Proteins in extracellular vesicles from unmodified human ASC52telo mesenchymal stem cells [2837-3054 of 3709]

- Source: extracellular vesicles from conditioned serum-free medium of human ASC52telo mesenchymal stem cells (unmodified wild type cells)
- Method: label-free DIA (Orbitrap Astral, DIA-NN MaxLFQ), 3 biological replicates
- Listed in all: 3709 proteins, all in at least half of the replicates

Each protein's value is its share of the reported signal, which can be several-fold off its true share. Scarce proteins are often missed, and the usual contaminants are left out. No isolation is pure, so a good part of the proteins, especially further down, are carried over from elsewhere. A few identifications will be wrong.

Rank	Gene name	Protein id	Protein	Abundance (ppm)	Found in	Usual location
2837	IDH2	P48735	Isocitrate dehydrogenase [NADP], mitochondrial	8.2	3/3	mitochondrion
2838	SRPRA	P08240	Signal recognition particle receptor subunit alpha	8.2	3/3	endoplasmic reticulum
2839	YIPF3	Q9GZM5	Protein YIPF3	8.2	3/3	cell membrane and cytoplasm
2840	SRGAP2/SRGAP1	O75044	SLIT-ROBO Rho GTPase-activating protein 2	8.2	3/3	cell membrane and cell projection
2841	RAB27A	P51159	Ras-related protein Rab-27A	8.2	3/3	membrane and melanosome
2842	GSK3A	P49840	Glycogen synthase kinase-3 alpha	8.1	3/3	
2843	GALNT4	Q8N4A0	Polypeptide N-acetylgalactosaminyltransferase 4	8.1	3/3	Golgi
2844	COG7	P83436	Conserved oligomeric Golgi complex subunit 7	8.1	3/3	Golgi
2845	GOLIM4	O00461	Golgi integral membrane protein 4	8.1	3/3	Golgi and endosome membrane
2846	GLT8D1	Q68CQ7	Glycosyltransferase 8 domain-containing protein 1	8.1	3/3	membrane
2847	PCYT2	Q99447	Ethanolamine-phosphate cytidylyltransferase	8.1	3/3	
2848	ACSL3	O95573	Fatty acid CoA ligase Acsl3	8.1	3/3	mitochondrion and peroxisome
2849	DDX21	Q9NR30	Nucleolar RNA helicase 2	8.1	3/3	nucleus and nucleolus
2850	DCTN5	Q9BTE1	Dynactin subunit 5	8.1	3/3	cytoplasm and cytoskeleton
2851	MYO6	Q9UM54	Unconventional myosin-VI	8.1	3/3	Golgi and nucleus
2852	HEATR5A	Q86XA9	HEAT repeat-containing protein 5A	8.1	3/3	
2853	CNTNAP1	P78357	Contactin-associated protein 1	8.1	3/3	membrane and cell junction
2854	TM9SF3	Q9HD45	Transmembrane 9 superfamily member 3	8	3/3	membrane
2855	TTC13	Q8NBP0	Tetratricopeptide repeat protein 13	8	3/3	
2856	MYO1D	O94832	Unconventional myosin-Id	8	3/3	cytoplasm and perikaryon
2857	AFAP1	Q8N556	Actin filament-associated protein 1	8	3/3	cytoplasm and cytoskeleton
2858	COL8A2	P25067	Collagen alpha-2(VIII) chain	8	3/3	secreted and extracellular space
2859	GOLPH3	Q9H4A6	Golgi phosphoprotein 3	8	3/3	Golgi and mitochondrion
2860	CHST12	Q9NRB3	Carbohydrate sulfotransferase 12	8	3/3	Golgi
2861	IGBP1	P78318	Immunoglobulin-binding protein 1	8	3/3	cytoplasm
2862	CERT1	Q9Y5P4	Ceramide transfer protein	8	3/3	cytoplasm and Golgi
2863	WDR55	Q9H6Y2	WD repeat-containing protein 55	8	3/3	nucleus and nucleolus
2864	RAPH1	Q70E73	Ras-associated and pleckstrin homology domains-containing protein 1	8	3/3	cell membrane and cell projection
2865	AQR	O60306	RNA helicase aquarius	8	3/3	nucleus and nucleoplasm
2866	HBS1L	Q9Y450	HBS1-like protein	7.9	3/3	cytoplasm
2867	EIF2B3	Q9NR50	Translation initiation factor eIF2B subunit gamma	7.9	3/3	cytoplasm and cytosol
2868	DCAF8	Q5TAQ9	DDB1- and CUL4-associated factor 8	7.9	3/3	nucleus and cytoplasm
2869	C2CD5	Q86YS7	C2 domain-containing protein 5	7.9	3/3	cytoplasmic vesicle membrane and cytoplasm
2870	BCHE	P06276	Cholinesterase	7.9	3/3	secreted
2871	KIAA1143	Q96AT1	Uncharacterized protein KIAA1143	7.9	3/3	
2872	NMT2	O60551	Glycylpeptide N-tetradecanoyltransferase 2	7.9	3/3	cytoplasm and membrane
2873	SDCBP2	Q9H190	Syntenin-2	7.9	3/3	cytoplasm and nucleus
2874	PI4KAP2/PI4KA	A4QPH2	Putative phosphatidylinositol 4-kinase alpha-like protein P2	7.9	3/3	
2875	CCS	O14618	Copper chaperone for superoxide dismutase	7.9	3/3	cytoplasm
2876	QNG1	Q5T6V5	Queuosine 5'-phosphate N-glycosylase/hydrolase	7.9	3/3	
2877	EXOSC6	Q5RKV6	Exosome complex component MTR3	7.9	3/3	cytoplasm and nucleus
2878	ABHD10	Q9NUJ1	Palmitoyl-protein thioesterase ABHD10, mitochondrial	7.9	3/3	mitochondrion
2879	INPP1	P49441	Inositol polyphosphate 1-phosphatase	7.8	3/3	
2880	SLC38A10	Q9HBR0	Solute carrier family 38 member 10	7.8	3/3	membrane
2881	F8	P00451	Coagulation factor VIII	7.8	3/3	secreted and extracellular space
2882	NECAP2	Q9NVZ3	Adaptin ear-binding coat-associated protein 2	7.8	3/3	cytoplasmic vesicle and clathrin-coated vesicle membrane
2883	ERAP2	Q6P179	Endoplasmic reticulum aminopeptidase 2	7.8	3/3	endoplasmic reticulum
2884	NIT1	Q86X76	Deaminated glutathione amidase	7.8	3/3	mitochondrion and cytoplasm
2885	KRT8	P05787	Keratin, type II cytoskeletal 8	7.8	3/3	cytoplasm and nucleus
2886	USP8	P40818	Ubiquitin carboxyl-terminal hydrolase 8	7.8	3/3	cytoplasm and nucleus
2887	FIP1L1	Q6UN15	Pre-mRNA 3'-end-processing factor FIP1	7.8	3/3	nucleus
2888	GLTP	Q9NZD2	Glycolipid transfer protein	7.8	3/3	cytoplasm
2889	NDE1	Q9NXR1	Nuclear distribution protein nudE homolog 1	7.8	3/3	cytoplasm and cytoskeleton
2890	SIN3A	Q96ST3	Paired amphipathic helix protein Sin3a	7.8	3/3	nucleus and nucleolus
2891	ELP2	Q6IA86	Elongator complex protein 2	7.8	3/3	cytoplasm and nucleus
2892	HSPB6	O14558	Heat shock protein beta-6	7.8	3/3	cytoplasm and nucleus
2893	EIF2AK2	P19525	Interferon-induced, double-stranded RNA-activated protein kinase	7.7	3/3	cytoplasm and nucleus
2894	PDHB	P11177	Pyruvate dehydrogenase E1 component subunit beta, mitochondrial	7.7	3/3	mitochondrion
2895	RAB11A	P62491	Ras-related protein Rab-11A	7.7	3/3	cell membrane and endosome membrane
2896	CSK	P41240	Tyrosine-protein kinase CSK	7.7	3/3	cytoplasm and cell membrane
2897	ARID1A	O14497	AT-rich interactive domain-containing protein 1A	7.7	3/3	nucleus
2898	NOP58	Q9Y2X3	Nucleolar protein 58	7.7	3/3	nucleus and nucleolus
2899	PRPF40A	O75400	Pre-mRNA-processing factor 40 homolog A	7.7	3/3	nucleus
2900	POMGNT1	Q8WZA1	Protein O-linked-mannose beta-1,2-N-acetylglucosaminyltransferase 1	7.7	3/3	Golgi
2901	PRRX2/PRRX1	Q99811	Paired mesoderm homeobox protein 2	7.7	3/3	nucleus
2902	SLC8A1	P32418	Sodium/calcium exchanger 1	7.7	3/3	cell membrane
2903	PRKAA1	Q13131	5'-AMP-activated protein kinase catalytic subunit alpha-1	7.7	3/3	cytoplasm and nucleus
2904	TYMS	P04818	Thymidylate synthase	7.7	3/3	nucleus and cytoplasm
2905	B4GALT5	O43286	Beta-1,4-galactosyltransferase 5	7.6	3/3	Golgi
2906	VPS45	Q9NRW7	Vacuolar protein sorting-associated protein 45	7.6	3/3	Golgi and endosome membrane
2907	ESYT2	A0FGR8	Extended synaptotagmin-2	7.6	3/3	cell membrane and endoplasmic reticulum
2908	ENOPH1	Q9UHY7	Enolase-phosphatase E1	7.6	3/3	cytoplasm and nucleus
2909	DDX39A	O00148	ATP-dependent RNA helicase DDX39A	7.6	3/3	nucleus and cytoplasm
2910	UBR7	Q8N806	Putative E3 ubiquitin-protein ligase UBR7	7.6	3/3	
2911	PIP5K1A	Q99755	Phosphatidylinositol 4-phosphate 5-kinase type-1 alpha	7.6	3/3	cell membrane and cytoplasm
2912	TRIO	O75962	Triple functional domain protein	7.6	3/3	cytoplasm and cell projection
2913	SH3GLB1	Q9Y371	Endophilin-B1	7.6	3/3	cytoplasm and Golgi
2914	MPDZ	O75970	Multiple PDZ domain protein	7.6	3/3	cell membrane and apical cell membrane
2915	PRRC2A	P48634	Protein PRRC2A	7.6	3/3	cytoplasm and nucleus
2916	CFAP20	Q9Y6A4	Cilia- and flagella-associated protein 20	7.6	2/3	nucleus and cytoplasm
2917	LHFPL2	Q6ZUX7	LHFPL tetraspan subfamily member 2 protein	7.6	3/3	membrane
2918	KDM5D	Q9BY66	Lysine-specific demethylase 5D	7.6	2/3	nucleus
2919	DOCK10	Q96BY6	Dedicator of cytokinesis protein 10	7.5	3/3	nucleus and cytoplasm
2920	DNAJC5	Q9H3Z4	DnaJ homolog subfamily C member 5	7.5	3/3	cytoplasm and cytosol
2921	AGO3	Q9H9G7	Protein argonaute-3	7.5	3/3	cytoplasm and p-body
2922	ZPR1	O75312	Zinc finger protein ZPR1	7.5	3/3	nucleus and nucleolus
2923	ZC3H15	Q8WU90	Zinc finger CCCH domain-containing protein 15	7.5	3/3	cytoplasm and nucleus
2924	TNFSF12	O43508	Tumor necrosis factor ligand superfamily member 12	7.5	3/3	cell membrane and secreted
2925	SLC39A6	Q13433	Zinc transporter ZIP6	7.5	3/3	cell membrane and cell projection
2926	CTH	P32929	Cystathionine gamma-lyase	7.5	3/3	cytoplasm
2927	GGT5	P36269	Glutathione hydrolase 5 proenzyme	7.5	3/3	membrane
2928	EIF2AK4	Q9P2K8	eIF-2-alpha kinase GCN2	7.5	3/3	cytoplasm
2929	PDGFA	P04085	Platelet-derived growth factor subunit A	7.5	3/3	secreted
2930	UCHL5	Q9Y5K5	Ubiquitin carboxyl-terminal hydrolase isozyme L5	7.5	3/3	cytoplasm and nucleus
2931	ATP8B1	O43520	Phospholipid-transporting ATPase IC	7.5	3/3	cell membrane and apical cell membrane
2932	COA6	Q5JTJ3	Cytochrome c oxidase assembly factor 6 homolog	7.5	3/3	mitochondrion
2933	ABCF2	Q9UG63	ATP-binding cassette sub-family F member 2	7.4	3/3	
2934	H1-1	Q02539	Histone H1.1	7.4	3/3	nucleus and chromosome
2935	CTPS2	Q9NRF8	CTP synthase 2	7.4	3/3	
2936	STAB1	Q9NY15	Stabilin-1	7.4	3/3	membrane
2937	CCDC43	Q96MW1	Coiled-coil domain-containing protein 43	7.4	3/3	
2938	ACP5	P13686	Tartrate-resistant acid phosphatase type 5	7.4	3/3	lysosome
2939	SRPK1	Q96SB4	SRSF protein kinase 1	7.4	3/3	cytoplasm and nucleus
2940	LRP8	Q14114	Low-density lipoprotein receptor-related protein 8	7.4	3/3	cell membrane and secreted
2941	SRSF11	Q05519	Serine/arginine-rich splicing factor 11	7.4	3/3	nucleus
2942	MMP10	P09238	Stromelysin-2	7.4	3/3	secreted and extracellular space
2943	FAM234A	Q9H0X4	Protein FAM234A	7.4	3/3	membrane
2944	SLC4A4	Q9Y6R1	Electrogenic sodium bicarbonate cotransporter 1	7.4	3/3	basolateral cell membrane and cell membrane
2945	RB1	P06400	Retinoblastoma-associated protein	7.4	3/3	nucleus and cytoplasm
2946	CERCAM	Q5T4B2	Inactive glycosyltransferase 25 family member 3	7.3	3/3	endoplasmic reticulum
2947	IFNGR1	P15260	Interferon gamma receptor 1	7.3	3/3	cell membrane
2948	ARGLU1	Q9NWB6	Arginine and glutamate-rich protein 1	7.3	2/3	nucleus and chromosome
2949	ARPIN	Q7Z6K5	Arpin	7.3	3/3	cell projection and lamellipodium
2950	SUGT1	Q9Y2Z0	Protein SGT1 homolog	7.3	3/3	cytoplasm and nucleus
2951	SLC35B2	Q8TB61	Adenosine 3'-phospho 5'-phosphosulfate transporter 1	7.3	3/3	Golgi
2952	NUMB	P49757	Protein numb homolog	7.3	3/3	cell membrane and endosome membrane
2953	ANKH	Q9HCJ1	Mineralization regulator ANKH	7.3	3/3	cell membrane
2954	SH3BP5L	Q7L8J4	SH3 domain-binding protein 5-like	7.3	3/3	
2955	DECR1	Q16698	2,4-dienoyl-CoA reductase [(3E)-enoyl-CoA-producing], mitochondrial	7.3	3/3	mitochondrion
2956	SRGAP1	Q7Z6B7	SLIT-ROBO Rho GTPase-activating protein 1	7.3	3/3	
2957	PIK3R1	P27986	Phosphatidylinositol 3-kinase regulatory subunit alpha	7.3	3/3	
2958	HSPBP1	Q9NZL4	Hsp70-binding protein 1	7.3	3/3	
2959	COX16	Q9P0S2	Cytochrome c oxidase assembly protein COX16 homolog, mitochondrial	7.3	3/3	mitochondrion
2960	LYPLAL1	Q5VWZ2	Lysophospholipase-like protein 1	7.3	3/3	cytoplasm and cytosol
2961	SEC16A	O15027	Protein transport protein Sec16A	7.2	3/3	endoplasmic reticulum and Golgi
2962	COG1	Q8WTW3	Conserved oligomeric Golgi complex subunit 1	7.2	3/3	Golgi
2963	NUDCD3	Q8IVD9	NudC domain-containing protein 3	7.2	3/3	
2964	TNFRSF10D	Q9UBN6	Tumor necrosis factor receptor superfamily member 10D	7.2	3/3	membrane
2965	VPS16	Q9H269	Vacuolar protein sorting-associated protein 16 homolog	7.2	3/3	late endosome membrane and lysosome
2966	SRA1	Q9HD15	Steroid receptor RNA activator 1	7.2	3/3	nucleus and cytoplasm
2967	MRPL1	Q9BYD6	Large ribosomal subunit protein uL1m	7.2	3/3	mitochondrion
2968	COMMD5	Q9GZQ3	COMM domain-containing protein 5	7.2	3/3	cytoplasm and nucleus
2969	CNOT9	Q92600	CCR4-NOT transcription complex subunit 9	7.2	3/3	nucleus and cytoplasm
2970	RBM4/RBM4B	Q9BWF3	RNA-binding protein 4	7.2	2/3	nucleus and nucleolus
2971	MRE11	P49959	Double-strand break repair protein MRE11	7.2	3/3	nucleus and chromosome
2972	LHPP	Q9H008	Phospholysine phosphohistidine inorganic pyrophosphate phosphatase	7.2	3/3	cytoplasm and nucleus
2973	PIP4P2	Q8N4L2	Type 2 phosphatidylinositol 4,5-bisphosphate 4-phosphatase	7.1	3/3	late endosome membrane and lysosome
2974	DIS3	Q9Y2L1	Exosome complex exonuclease RRP44	7.1	3/3	cytoplasm and nucleus
2975	WLS	Q5T9L3	Protein wntless homolog	7.1	3/3	Golgi and cytoplasmic vesicle membrane
2976	EIF2B4	Q9UI10	Translation initiation factor eIF2B subunit delta	7.1	3/3	cytoplasm and cytosol
2977	MTMR9	Q96QG7	Myotubularin-related protein 9	7.1	3/3	cytoplasm and cell projection
2978	PHLDB1	Q86UU1	Pleckstrin homology-like domain family B member 1	7.1	3/3	
2979	SLC7A6	Q92536	Y+L amino acid transporter 2	7.1	3/3	cell membrane
2980	DOCK1	Q14185	Dedicator of cytokinesis protein 1	7.1	3/3	cytoplasm and membrane
2981	HS3ST1	O14792	Heparan sulfate glucosamine 3-O-sulfotransferase 1	7.1	3/3	Golgi
2982	BTRC/FBXW11	Q9Y297	F-box/WD repeat-containing protein 1A	7.1	3/3	cytoplasm and nucleus
2983	ARFGEF2	Q9Y6D5	Brefeldin A-inhibited guanine nucleotide-exchange protein 2	7.1	3/3	cytoplasm and membrane
2984	TGFB1I1	O43294	Transforming growth factor beta-1-induced transcript 1 protein	7.1	3/3	cell junction and focal adhesion
2985	EIF4G3	O43432	Eukaryotic translation initiation factor 4 gamma 3	7.1	3/3	
2986	MASP2	O00187	Mannan-binding lectin serine protease 2	7.1	3/3	secreted
2987	POLR1C	O15160	DNA-directed RNA polymerases I and III subunit RPAC1	7.1	3/3	nucleus and nucleolus
2988	TACC1/TACC2	O75410	Transforming acidic coiled-coil-containing protein 1	7.1	3/3	cytoplasm and nucleus
2989	CIAPIN1	Q6FI81	Anamorsin	7.1	3/3	cytoplasm and nucleus
2990	LANCL2	Q9NS86	LanC-like protein 2	7	3/3	nucleus and cytoplasm
2991	KCNK2	O95069	Potassium channel subfamily K member 2	7	3/3	cell membrane and endoplasmic reticulum
2992	TNFRSF12A	Q9NP84	Tumor necrosis factor receptor superfamily member 12A	7	3/3	membrane
2993	POLR2G	P62487	DNA-directed RNA polymerase II subunit RPB7	7	3/3	nucleus
2994	C1orf198	Q9H425	Uncharacterized protein C1orf198	7	3/3	cytoplasm
2995	PBXIP1	Q96AQ6	Pre-B-cell leukemia transcription factor-interacting protein 1	7	3/3	cytoplasm and cytoskeleton
2996	FOSL2	P15408	Fos-related antigen 2	7	3/3	nucleus
2997	DIAPH2	O60879	Protein diaphanous homolog 2	7	3/3	cytoplasm and cytosol
2998	GLIPR2	Q9H4G4	Golgi-associated plant pathogenesis-related protein 1	7	3/3	Golgi
2999	TMEM45A	Q9NWC5	Transmembrane protein 45A	6.9	3/3	membrane
3000	SMTN	P53814	Smoothelin	6.9	3/3	cytoplasm and cytoskeleton
3001	AGT	P01019	Angiotensinogen	6.9	3/3	secreted
3002	DHFR2/DHFR	Q86XF0	Dihydrofolate reductase 2, mitochondrial	6.9	3/3	mitochondrion
3003	URI1	O94763	Unconventional prefoldin RPB5 interactor 1	6.9	3/3	nucleus and cytoplasm
3004	SPG21	Q9NZD8	Maspardin	6.9	3/3	cytoplasm and cytosol
3005	MAP2K2	P36507	Dual specificity mitogen-activated protein kinase kinase 2	6.9	3/3	cytoplasm and membrane
3006	CHRD	Q9H2X0	Chordin	6.9	3/3	secreted
3007	TKFC	Q3LXA3	Triokinase/FMN cyclase	6.9	3/3	
3008	MTRES1	Q9P0P8	Mitochondrial transcription rescue factor 1	6.9	3/3	mitochondrion
3009	SQOR	Q9Y6N5	Sulfide:quinone oxidoreductase, mitochondrial	6.9	3/3	mitochondrion
3010	NAPG	Q99747	Gamma-soluble NSF attachment protein	6.8	3/3	membrane and Golgi
3011	RABGEF1	Q9UJ41	Rab5 GDP/GTP exchange factor	6.8	3/3	cytoplasm and early endosome
3012	ELN	P15502	Elastin	6.8	3/3	secreted and extracellular space
3013	CPD	O75976	Carboxypeptidase D	6.8	3/3	cell membrane
3014	FGF5	P12034	Fibroblast growth factor 5	6.8	3/3	secreted
3015	EPN3/EPN1	Q9H201	Epsin-3	6.8	3/3	cytoplasm and perinuclear region
3016	PRPF4	O43172	U4/U6 small nuclear ribonucleoprotein Prp4	6.8	3/3	nucleus
3017	KCTD3	Q9Y597	BTB/POZ domain-containing protein KCTD3	6.8	2/3	cell membrane
3018	NGF	P01138	Beta-nerve growth factor	6.8	3/3	secreted and endosome lumen
3019	RANBP2	P49792	E3 SUMO-protein ligase RanBP2	6.8	3/3	nucleus and nuclear pore complex
3020	DLGAP4	Q9Y2H0	Disks large-associated protein 4	6.8	3/3	membrane
3021	PPP4R1	Q8TF05	Serine/threonine-protein phosphatase 4 regulatory subunit 1	6.7	3/3	
3022	ADAMTSL2	Q86TH1	ADAMTS-like protein 2	6.7	2/3	secreted
3023	SCRN2	Q96FV2	Secernin-2	6.7	3/3	
3024	HMGN3	Q15651	High mobility group nucleosome-binding domain-containing protein 3	6.7	2/3	nucleus
3025	PSME3IP1	Q9GZU8	PSME3-interacting protein	6.7	3/3	nucleus
3026	TGFB3	P10600	Transforming growth factor beta-3 proprotein	6.7	3/3	secreted and extracellular space
3027	MAN2A2	P49641	Alpha-mannosidase 2x	6.7	3/3	Golgi
3028	AK4	P27144	Adenylate kinase 4, mitochondrial	6.7	3/3	mitochondrion
3029	PPP4R2	Q9NY27	Serine/threonine-protein phosphatase 4 regulatory subunit 2	6.7	3/3	cytoplasm and cytoskeleton
3030	GNE	Q9Y223	Bifunctional UDP-N-acetylglucosamine 2-epimerase/N-acetylmannosamine kinase	6.7	3/3	cytoplasm and cytosol
3031	EML3	Q32P44	Echinoderm microtubule-associated protein-like 3	6.7	3/3	cytoplasm and cytoskeleton
3032	THOC3	Q96J01	THO complex subunit 3	6.7	3/3	nucleus
3033	MKLN1	Q9UL63	Muskelin	6.7	2/3	cytoplasm and cytosol
3034	MDK	P21741	Midkine	6.6	3/3	secreted
3035	NDC80	O14777	Kinetochore protein NDC80 homolog	6.6	3/3	nucleus and chromosome
3036	UBE3C	Q15386	Ubiquitin-protein ligase E3C	6.6	3/3	
3037	CTBP2	P56545	C-terminal-binding protein 2	6.6	3/3	nucleus and synapse
3038	POLR2A	P24928	DNA-directed RNA polymerase II subunit RPB1	6.6	3/3	nucleus and cytoplasm
3039	TOP2A	P11388	DNA topoisomerase 2-alpha	6.6	3/3	cytoplasm and nucleus
3040	MOGS	Q13724	Mannosyl-oligosaccharide glucosidase	6.6	3/3	endoplasmic reticulum
3041	GTF2F2	P13984	General transcription factor IIF subunit 2	6.6	3/3	nucleus
3042	ALPL	P05186	Alkaline phosphatase, tissue-nonspecific isozyme	6.6	3/3	cell membrane and extracellular vesicle membrane
3043	FKBP5	Q13451	Peptidyl-prolyl cis-trans isomerase FKBP5	6.6	3/3	cytoplasm and nucleus
3044	ZFAND6	Q6FIF0	AN1-type zinc finger protein 6	6.6	3/3	cytoplasm
3045	PALS2	Q9NZW5	Protein PALS2	6.5	3/3	membrane
3046	RFX1	P22670	MHC class II regulatory factor RFX1	6.5	3/3	nucleus
3047	RRS1	Q15050	Ribosome biogenesis regulatory protein homolog	6.5	2/3	nucleus and nucleolus
3048	ADM	P35318	Pro-adrenomedullin	6.5	3/3	secreted
3049	FAM171A1	Q5VUB5	Protein FAM171A1	6.5	3/3	cell membrane
3050	SNX5	Q9Y5X3	Sorting nexin-5	6.5	3/3	endosome and early endosome
3051	CRIP2	P52943	Cysteine-rich protein 2	6.5	2/3	
3052	PXK	Q7Z7A4	PX domain-containing protein kinase-like protein	6.5	3/3	cytoplasm and cell membrane
3053	CLSTN3	Q9BQT9	Calsyntenin-3	6.5	3/3	postsynaptic cell membrane and endoplasmic reticulum
3054	MPG	P29372	DNA-3-methyladenine glycosylase	6.5	3/3	cytoplasm and mitochondrion